Title: COR1 Cytochrome b-c1 complex subunit 1, mitochondrial, Saccharomyces cerevisiae

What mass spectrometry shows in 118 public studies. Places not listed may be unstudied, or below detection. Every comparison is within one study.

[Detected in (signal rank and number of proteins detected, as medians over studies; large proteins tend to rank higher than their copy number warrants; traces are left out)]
• colonies; rank 72 of 2500 (1 study)
• meiotic cells; rank 100 of 2600 (1 study)
• cultured cells; rank 350 of 2800 (94 studies, middle half 180 to 490)
• yeast bread (Triticum aestivum with Saccharomyces cerevisiae); rank 370 of 1400 (1 study)

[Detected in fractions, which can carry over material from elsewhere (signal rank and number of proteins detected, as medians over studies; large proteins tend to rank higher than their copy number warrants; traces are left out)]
• cultured cells, mitochondria; rank 15 of 2600 (7 studies, 5 to 67)
• cultured cells, 3,000 g pellet; rank 200 of 3900 (1 study)
• cultured cells, 1,000 g pellet; rank 230 of 3900 (1 study)
• cultured cells, vacuoles; rank 150 of 1600 (4 studies, 130 to 340)
• cultured cells, insoluble fraction; rank 250 of 3000 (2 studies, 160 to 350)
• cultured cells, nucleus; rank 270 of 3400 (2 studies, 83 to 460)
• cultured cells, soluble fraction; rank 390 of 2700 (3 studies, 340 to 420)
• cultured cells, 6,000 g pellet; rank 480 of 4000 (1 study)
• cultured cells, ribosomes; rank 330 of 1900 (1 study)
• cultured cells, vacuolar membrane; rank 400 of 2600 (1 study)
• cultured cells, ER membranes, Elo3 immunoisolation; rank 380 of 2100 (1 study)
• cultured cells, ER membranes, Rtn1 immunoisolation; rank 480 of 2300 (1 study)
• cultured cells, chromatin; rank 870 of 4000 (1 study)

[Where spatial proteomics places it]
• mitochondrion; yeast cells

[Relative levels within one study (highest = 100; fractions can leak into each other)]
• fractions of cultured cells: 3,000 g pellet 100, 1,000 g pellet 71, 6,000 g pellet 24, 12,000 g pellet 1

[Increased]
• 41°C for 4 h vs 25°C, in wild-type, in Saccharomyces cerevisiae BY4741 cells grown in YPD: 1.8-fold (n=3)
• 2 h glycerol at 37°C vs glucose, wild type, in Saccharomyces cerevisiae BY4741 cells: 1.7-fold (n=4)
• ethanol vs glucose as carbon source, wild type, in Saccharomyces cerevisiae cells: 9.4-fold (n=4)
• oleate vs glucose as carbon source, in whole cells of Saccharomyces cerevisiae strain BY4741: 2.3-fold (n=4)

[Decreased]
• 12 °C vs 30 °C, in Saccharomyces cerevisiae bioethanol strain Ethanol Red grown in anaerobic glucose-limited chemostats: 4.9-fold (n=3)
• ups1Δ vs wild type, in Saccharomyces cerevisiae cells grown in synthetic complete glucose medium: 1.8-fold (n=4)
• 10 mM 3-AT (15 min) vs untreated, monosome fraction, in sucrose gradient fractions of formaldehyde-crosslinked cytoplasmic extracts from Saccharomyces cerevisiae BY4741 cells: 4.2-fold (n=4)
• 2 h recovery vs YPE growth, wild type, in Saccharomyces cerevisiae cells: 1.8-fold (n=3)
• 8 mM DTT (2 h) vs untreated, in whole-cell homogenate of Saccharomyces cerevisiae (strain SSY122) cells grown in SCD medium: 1.7-fold (n=3)

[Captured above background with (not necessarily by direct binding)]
• His-Hsc82 pull-down vs untagged strain pull-down, in cobalt-affinity pull-downs from UV-irradiated Saccharomyces cerevisiae W303 cells: quantified only in His-Hsc82 WT (n=3)
• Mic60-PA pull-down vs untagged wild-type control, in Protein A affinity purifications from Saccharomyces cerevisiae mitochondria: 2.9-fold (n=4)
• intermembrane space APEX vs no APEX, wild type, in streptavidin pull-downs of biotinylated proteins from isolated mitochondria of Saccharomyces cerevisiae: 12-fold (n=4)
• Aim11-HA pull-down vs empty vector, in anti-HA immunoprecipitates from isolated mitochondria of Saccharomyces cerevisiae: 8.6-fold (n=2)

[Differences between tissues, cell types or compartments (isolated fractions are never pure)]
• Elo3-isolated ER membranes vs whole cell lysate, in Saccharomyces cerevisiae cells expressing Elo3 bait grown in SCD complete medium: 1.7-fold higher (n=3)
• Rtn1-isolated ER membranes vs whole cell lysate, in Saccharomyces cerevisiae cells expressing Rtn1 bait grown in SCD complete medium: 1.4-fold higher (n=3)